# Ceramide species in lung tissue of saline-treated Parp1 knockout mice (129S background)

Lungs were collected from saline-treated mice lacking Parp1, the main poly(ADP-ribose) polymerase, which uses NAD+ to modify proteins during DNA damage responses. A targeted LC-MS/MS panel quantified six ceramides, which differ in the length and saturation of the fatty acid attached to sphingosine.

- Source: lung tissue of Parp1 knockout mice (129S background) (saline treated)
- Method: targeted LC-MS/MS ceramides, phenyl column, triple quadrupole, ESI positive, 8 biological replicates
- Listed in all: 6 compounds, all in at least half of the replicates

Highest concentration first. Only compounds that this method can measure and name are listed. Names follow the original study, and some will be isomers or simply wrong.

| rank | metabolite |
| --- | --- |
| 1 | Cer 18:1;O2/16:0 |
| 2 | Cer 18:1;O2/20:0 |
| 3 | Cer 18:1;O2/18:0 |
| 4 | Cer 18:1;O2/24:0 |
| 5 | Cer 18:1;O2/18:1 |
| 6 | Cer 18:1;O2/14:0 |

Palmitoyl ceramide (Cer 18:1;O2/16:0) is the dominant species measured, with the C20:0 ceramide second and the C14:0 species lowest. The panel covers only six ceramides, so these proportions describe the measured set only.